# IKBKG (NF-kappa-B essential modulator), Homo sapiens (entries 1 to 254 of 509)

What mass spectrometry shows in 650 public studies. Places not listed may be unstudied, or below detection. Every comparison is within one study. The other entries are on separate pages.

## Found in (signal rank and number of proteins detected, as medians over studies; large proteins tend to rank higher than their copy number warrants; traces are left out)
- UM-UC-3 cells — #700 of 5200 (1 study)
- foreskin fibroblasts — #960 of 7200 (1 study)
- MRC-5 cells (Homo sapiens with Simian adenovirus Y25 with Severe acute respiratory syndrome coronavirus 2) — #1100 of 5900 (1 study)
- MCF7 and T47D cells — #1300 of 7400 (1 study)
- OCI-Ly1 cells — #1400 of 7900 (1 study)
- luminal progenitor cells — #1300 of 5800 (1 study)
- embryoid bodies — #1400 of 7200 (1 study)
- synovial membrane — #1500 of 7000 (1 study)
- bronchoalveolar lavage fluid — #1300 of 4600 (1 study)
- mature monocyte-derived dendritic cells — #1200 of 3800 (1 study)
- metastatic pancreatic ductal adenocarcinoma tumor — #1600 of 7000 (1 study)
- blood platelets — #1200 of 3700 (2 studies, 1100 to 1300)
- renal proximal tubular epithelial cells — #1700 of 7500 (1 study)
- monocytes — #1200 of 3400 (2 studies, 1100 to 1200)
- 1321N1 cells — #2100 of 11000 (1 study)
- A549 cells (Homo sapiens with Simian adenovirus Y25 with Severe acute respiratory syndrome coronavirus 2) — #1600 of 6400 (1 study)
- mature monocyte-derived dendritic cells (Homo sapiens with human herpesvirus 1) — #1300 of 3800 (1 study)
- renal proximal tubular epithelial cells (Homo sapiens with BK polyomavirus) — #1800 of 7500 (1 study)
- monocyte-derived mature dendritic cells (Homo sapiens with Human alphaherpesvirus 1) — #1300 of 3900 (1 study)
- BT-549 cells — #1700 of 7000 (3 studies, 1200 to 2800)
- HFFF2 cells — #1700 of 6700 (1 study)
- mature monocyte-derived dendritic cells (Homo sapiens with human herpesvirus 2) — #1300 of 3800 (1 study)
- TEX cells — #1800 of 6800 (1 study)
- MRC-5 cells — #1500 of 4700 (2 studies, 910 to 2100)
- peripheral blood mononuclear cells — #1700 of 6100 (4 studies, 1600 to 2300)
- platelets — #1300 of 3500 (5 studies, 990 to 2200)
- fibroblasts (Homo sapiens with Murine respirovirus) — #1900 of 7300 (1 study)
- monocyte-derived mature dendritic cells — #1400 of 3900 (1 study)
- urothelial cells — #2000 of 7500 (1 study)
- mesenchymal stem cells — #1900 of 6900 (2 studies, 1600 to 2200)
- iPSC-derived astrocytes (Homo sapiens with JC polyomavirus) — #2000 of 7600 (1 study)
- KMS-34 cells — #1600 of 4700 (1 study)
- HPAC cells — #1800 of 6100 (1 study)
- cancer-associated fibroblasts — #1900 of 6700 (2 studies, 1700 to 2100)
- hTERT RPE-1 cells — #2000 of 7100 (3 studies, 1500 to 2100)
- KBM-7 cells — #2100 of 7500 (1 study)
- A375R cells — #1800 of 5600 (1 study)
- GSC456 glioblastoma stem cells — #2000 of 7000 (1 study)
- PL-21 cells — #1800 of 5700 (1 study)
- BeWo b30 cells — #1500 of 4000 (1 study)
- NCI-H1568 cells — #2100 of 7200 (1 study)
- iPSC-derived macrophages — #2100 of 7200 (2 studies, 2000 to 2200)
- skin-derived mast cells — #1600 of 4100 (1 study)
- coronary artery endothelial cells — #1800 of 4800 (1 study)
- kidney tubular epithelial cells — #2400 of 9200 (1 study)
- LPS141 cells — #2100 of 6600 (1 study)
- cultured breast cell line — #2100 of 6900 (1 study)
- EBC-1 cells — #2200 of 7100 (1 study)
- lymphoma cell lines — #2400 of 9100 (1 study)
- ovarian clear cell carcinoma cells — #2000 of 6100 (1 study)
- memory T cells — #1900 of 5500 (1 study)
- SNU-C5 cells — #2300 of 8000 (1 study)
- pancreatic neuroendocrine neoplasm — #2200 of 7000 (1 study)
- CD4+ T cells — #1900 of 5300 (2 studies, 1500 to 2300)
- left ventricle — #2100 of 6700 (2 studies, 540 to 3700)
- SNU-C5 cells (Homo sapiens with Escherichia coli) — #2500 of 9100 (1 study)
- urothelial cells (Homo sapiens with BK polyomavirus) — #2300 of 7500 (1 study)
- RC-K8 cells — #2300 of 7800 (1 study)
- T-ALL cells — #2300 of 7500 (1 study)
- T2 cells — #1800 of 4700 (1 study)
- MD55A3 cells — #2300 of 7700 (1 study)
- HFFF-TERT fibroblasts — #2200 of 6900 (2 studies)
- Mono-Mac-6 cells — #2000 of 6000 (1 study)
- SEM cells — #2400 of 8100 (1 study)
- CD34+ hematopoietic stem/progenitor cells — #2200 of 7000 (1 study)
- OCI-AML2 cells — #1800 of 4400 (2 studies, 1500 to 2000)
- CHME3 cells — #1600 of 3800 (1 study)
- skeletal muscle myotubes — #1600 of 3600 (1 study)
- THP-1 macrophages — #1900 of 5200 (6 studies, 640 to 2500)
- MOLM-13 cells — #1900 of 4800 (4 studies, 1000 to 4100)
- liver spheroids — #2100 of 5900 (1 study)
- mesangial cells — #2200 of 6800 (1 study)
- monocyte-derived mature dendritic cells (Homo sapiens with Human alphaherpesvirus 2) — #1700 of 3900 (1 study)
- K029A cells — #2200 of 6600 (1 study)
- Ewing sarcoma cells — #2300 of 7300 (1 study)
- OCI-AML5 cells — #2100 of 5900 (1 study)
- osteoblasts — #2300 of 7100 (1 study)
- A549-hACE2 cells (Homo sapiens with Severe acute respiratory syndrome coronavirus 2) — #2300 of 6700 (1 study)
- bone marrow mesenchymal stem cells — #2300 of 7100 (1 study)
- Mast97 cells — #2600 of 8700 (1 study)
- Jurkat cells — #2200 of 6300 (16 studies, middle half 2000 to 2700)
- aortic smooth muscle cells — #2000 of 5300 (1 study)
- A549-hACE2 cells — #2300 of 6700 (1 study)
- KG-1 cells — #2200 of 6000 (1 study)
- giant cell tumor of bone cells — #2400 of 7000 (1 study)
- OCI cells — #1500 of 2900 (1 study)
- SKM-1 cells — #2200 of 6000 (1 study)
- HFFF-TERT fibroblasts (Homo sapiens with Vaccinia virus) — #2300 of 6900 (2 studies, 2200 to 2500)
- EOL-1 cells — #2200 of 5900 (1 study)
- HFFF2 cells (Homo sapiens with Human betaherpesvirus 5) — #2300 of 6800 (1 study)
- RS4;11 cells — #2200 of 5800 (1 study)
- HUVEC-CS cells — #2200 of 5900 (1 study)
- ML-2 cells — #2200 of 5800 (1 study)
- dental pulp stem cells — #1900 of 4400 (1 study)
- SIG-M5 cells — #2200 of 5800 (1 study)
- NCI-H929 cells — #2700 of 8500 (1 study)
- CD8+ T cells — #1500 of 2600 (1 study)
- JJN-3 cells — #2700 of 8400 (1 study)
- MV4-11 cells — #2300 of 6300 (6 studies, 1300 to 4200)
- monocyte-derived macrophages — #2200 of 5700 (6 studies, 1700 to 4200)
- THP-1 macrophages (Homo sapiens with Vaccinia virus) — #2500 of 7200 (1 study)
- BJ-5ta cells — #2400 of 6400 (1 study)
- leukemic stem/progenitor cells — #2600 of 7800 (1 study)
- T47D cells — #2200 of 5600 (5 studies, 1800 to 3000)
- osteosarcoma cells — #2500 of 7100 (1 study)
- naive T cells — #2200 of 5400 (1 study)
- cancer cell lines — #2500 of 6900 (2 studies, 2400 to 2600)
- SK-MEL-28 cells — #3100 of 11000 (1 study)
- thymus — #1700 of 3100 (1 study)
- prostate cancer cells — #2300 of 5800 (2 studies, 570 to 4000)
- fibroblasts — #2300 of 5700 (4 studies, 1900 to 3100)
- hematopoietic stem cells — #1800 of 3500 (1 study)
- SCaBER cells — #2200 of 5400 (1 study)
- Kasumi-1 cells — #2000 of 4500 (3 studies, 1400 to 2700)
- MM6 cells — #2300 of 5900 (1 study)
- induced regulatory T cells — #1800 of 3500 (1 study)
- OCI-AML3 cells — #2200 of 5200 (2 studies, 1900 to 2400)
- IMR-90 cells — #2600 of 7500 (1 study)
- regulatory T cells — #1700 of 3100 (1 study)
- U251 cells — #2200 of 5400 (3 studies, 2200 to 3000)
- tumor — #2400 of 6200 (1 study)
- THP-1 cells — #2400 of 5900 (11 studies, middle half 1900 to 2600)
- OPM-2 cells — #2800 of 8100 (1 study)
- colon — #2400 of 5800 (2 studies, 1800 to 2900)
- THP-1 cells (Homo sapiens with Semliki Forest virus) — #2200 of 4900 (1 study)
- activated CD4+ T cells — #1800 of 3400 (1 study)
- monocyte-derived dendritic cells — #1400 of 2100 (1 study)
- prefrontal cortex — #2900 of 8500 (1 study)
- HCA2 fibroblasts — #1400 of 2000 (1 study)
- AC16 cells (Homo sapiens with Severe acute respiratory syndrome coronavirus 2) — #2100 of 4400 (1 study)
- U-87 MG cells — #2800 of 7900 (2 studies, 2700 to 2800)
- CD3+ T cells — #1700 of 3100 (1 study)
- A375 cells — #2400 of 6100 (9 studies, middle half 2000 to 3000)
- pancreatic cancer cell lines — #1800 of 3500 (1 study)
- synovial fibroblasts — #2000 of 4100 (2 studies, 620 to 3400)
- COR-L24 cells — #2900 of 8500 (1 study)
- intermediate monocytes — #2000 of 4100 (1 study)
- A1847 cells — #2100 of 4400 (1 study)
- MOLT-4 cells — #2300 of 5600 (2 studies, 2100 to 2500)
- mobilized peripheral blood CD34+ cells — #2900 of 8300 (1 study)
- LM2 cells — #2700 of 7400 (1 study)
- tonsil — #2200 of 5000 (1 study)
- Hs 766T cells — #1600 of 2700 (1 study)
- LS180 cells — #3300 of 11000 (1 study)
- SeAx cells — #1900 of 3500 (1 study)
- neutrophils — #1800 of 3100 (4 studies, 690 to 2100)
- U937 cells — #2300 of 5400 (6 studies, 2000 to 2700)
- H4 cells — #2300 of 5100 (1 study)
- gingival fibroblasts (Homo sapiens with Human alphaherpesvirus 1) — #2300 of 5200 (1 study)
- skin organoid epidermis — #2700 of 7100 (1 study)
- SK-MEL-147 cells — #2900 of 8000 (1 study)
- A549 cells (Homo sapiens with Severe acute respiratory syndrome coronavirus 2) — #2500 of 6000 (2 studies, 2300 to 2700)
- NALM-6 cells — #2900 of 8100 (1 study)
- spleen — #1800 of 3200 (1 study)
- H441 cells — #2800 of 7700 (2 studies, 2300 to 3400)
- pericytes (Homo sapiens with Human immunodeficiency virus 1 with Severe acute respiratory syndrome coronavirus 2) — #2600 of 6500 (1 study)
- organotypic epidermis — #2600 of 6700 (1 study)
- MAST109 cells — #3000 of 8700 (1 study)
- dermal lymphatic endothelial cells — #2200 of 4600 (1 study)
- microglia — #2800 of 7200 (1 study)
- A-498 cells — #2400 of 5300 (2 studies, 2100 to 2600)
- PANC-1 and stellate cell co-culture — #1500 of 2200 (1 study)
- conventional CD4+ T cells — #1800 of 3000 (1 study)
- pleura — #2400 of 5500 (1 study)
- colorectal tumor — #2900 of 8000 (2 studies, 1100 to 4800)
- iPSC-derived microglia — #2700 of 6700 (2 studies, 2100 to 3200)
- U1 cells (Homo sapiens with Human immunodeficiency virus 1) — #2600 of 6400 (1 study)
- glioma stem cells — #3000 of 8500 (2 studies, 2900 to 3100)
- KCNR cells — #3100 of 8700 (1 study)
- SD-1 cells — #2500 of 5700 (1 study)
- SK-MEL-2 cells — #2700 of 6600 (1 study)
- GAMG cells — #2800 of 7000 (2 studies)
- bone marrow plasma cells — #2600 of 5900 (1 study)
- lung microvascular endothelial cells — #2200 of 4600 (1 study)
- skin mast cells — #1800 of 2900 (1 study)
- fibroblasts (Homo sapiens with human cytomegalovirus) — #2700 of 6600 (1 study)
- AML cells — #2600 of 5800 (4 studies, 2000 to 3000)
- pericytes (Homo sapiens with Severe acute respiratory syndrome coronavirus 2) — #2700 of 6500 (1 study)
- blood neutrophils — #2200 of 4200 (4 studies, 2000 to 2400)
- RPE1 cells — #2100 of 3800 (4 studies, 1600 to 2300)
- Ramos cells — #2500 of 5500 (4 studies, 2500 to 2700)
- SW620 cells — #2900 of 7300 (2 studies, 2500 to 3300)
- NCI-H1975 cells — #3000 of 7900 (1 study)
- Flp-In 293 cells — #3000 of 7700 (1 study)
- AC16 cells — #2700 of 6500 (2 studies, 2300 to 3200)
- MM.1S cells — #2600 of 5900 (7 studies, 2200 to 3200)
- UT-7 cells — #2600 of 5900 (1 study)
- KG-1a cells — #2700 of 6000 (1 study)
- Panc-1 cells — #2700 of 6200 (6 studies, 850 to 3300)
- TIG-3 cells — #2800 of 6700 (1 study)
- K562 cells — #2800 of 6500 (16 studies, middle half 2000 to 3700)
- LS1034 cells — #3100 of 7900 (1 study)
- lung tumor — #2800 of 6600 (3 studies, 1800 to 3700)
- MFM223 and MDA-MB-231 cells — #2900 of 6900 (1 study)
- T24 cells — #2600 of 5700 (3 studies, 740 to 3400)
- adipose tissue mast cells — #1900 of 3000 (1 study)
- HFF-1 cells — #3000 of 7200 (2 studies, 2600 to 3300)
- trophectoderm stem cells — #1900 of 3000 (1 study)
- liver sinusoidal endothelial cells — #2900 of 6800 (1 study)
- LM3 cells — #2500 of 5300 (1 study)
- CD4+CCR6+ T cells — #2500 of 5000 (1 study)
- ME-1 cells — #2700 of 5800 (1 study)
- ALL-SIL cells — #2000 of 3300 (1 study)
- OVCAR-8 cells — #2800 of 6300 (2 studies, 2500 to 3100)
- HUVEC — #3200 of 8500 (3 studies, 2400 to 3700)
- hepatic stellate cells — #2800 of 6400 (1 study)
- dermal microvascular endothelial cells — #2900 of 6700 (2 studies, 2700 to 3000)
- coronary artery smooth muscle cells — #2100 of 3600 (2 studies, 2100 to 2200)
- LP-1 cells — #3200 of 8100 (1 study)
- dermal fibroblasts — #2600 of 5300 (8 studies, middle half 2200 to 3000)
- HaCaT cells (Homo sapiens with Human alphaherpesvirus 1) — #2700 of 5800 (1 study)
- A549 cells — #3000 of 6900 (21 studies, middle half 2600 to 3700)
- HaCaT cells — #3000 of 7100 (4 studies, 2500 to 3900)
- ARPE-19 cells — #2900 of 6600 (2 studies, 2800 to 3000)
- PLB-985 cells — #2800 of 5900 (1 study)
- MDA-MB-231 cells — #2500 of 5000 (26 studies, middle half 1900 to 2900)
- MNT-1 cells — #2700 of 5800 (2 studies, 2000 to 3400)
- KGN cells — #2300 of 4100 (3 studies, 2100 to 2400)
- MDA-MB-468 cells — #2900 of 6700 (3 studies, 2900 to 3300)
- HEL92.1.7 cells — #2700 of 5800 (1 study)
- lung endothelial cells — #3300 of 8500 (1 study)
- motor cortex — #2000 of 3000 (1 study)
- valve interstitial cells — #3100 of 7600 (1 study)
- BLM cells — #3200 of 7700 (1 study)
- HT-1080 cells — #3300 of 8500 (2 studies, 2300 to 4400)
- naive pluripotent stem cells — #2400 of 4300 (1 study)
- kidney endothelial cells — #3300 of 8500 (1 study)
- A549-ACE2 cells — #2700 of 5700 (3 studies, 2600 to 2900)
- T-REx-293 cells — #3100 of 7100 (2 studies, 2500 to 3600)
- cardiac endothelial cells — #3400 of 8400 (1 study)
- HK-2 cells (Homo sapiens with Severe acute respiratory syndrome coronavirus 2) — #2400 of 4300 (1 study)
- chronic lymphocytic leukemia cells — #2300 of 4000 (2 studies, 2100 to 2500)
- endothelial colony forming cells — #3300 of 8300 (1 study)
- SW1990 cells — #3100 of 7000 (1 study)
- A549-ACE2 cells (Homo sapiens with Severe acute respiratory syndrome coronavirus 2) — #2800 of 5700 (3 studies, 2600 to 2800)
- NB1 cells — #3400 of 8300 (2 studies, 2300 to 4400)
- T cells — #2300 of 4100 (4 studies, 1600 to 2400)
- colorectal cancer organoids — #2900 of 6200 (1 study)
- HEK293A cells — #2400 of 4400 (1 study)
- HCT116 cells — #3000 of 6700 (19 studies, middle half 2600 to 3500)
- WM239A cells — #3100 of 7200 (1 study)
- HBEC3-KT cells — #2500 of 4600 (1 study)
- NB4 cells — #2600 of 4900 (2 studies, 2400 to 2700)
- pancreatic tumor — #3400 of 8200 (2 studies, 2700 to 4100)
- SNU-387 cells — #3000 of 6300 (2 studies, 2700 to 3200)
- aortic endothelial cells — #3500 of 8600 (1 study)
- RKO cells — #3100 of 7000 (5 studies, 1500 to 3300)
- SET-2 cells — #2900 of 5900 (1 study)
- lung — #2900 of 5800 (5 studies, 2200 to 4800)
- HL-60 cells — #2800 of 5500 (4 studies, 1500 to 3600)
- A549-ACE2 cells (Homo sapiens with Severe acute respiratory syndrome-related coronavirus) — #2900 of 5700 (1 study)
- liver endothelial cells — #3500 of 8400 (1 study)
- SW480 cells — #3300 of 7400 (6 studies, 2500 to 6000)
- GP2d cells — #3000 of 6200 (1 study)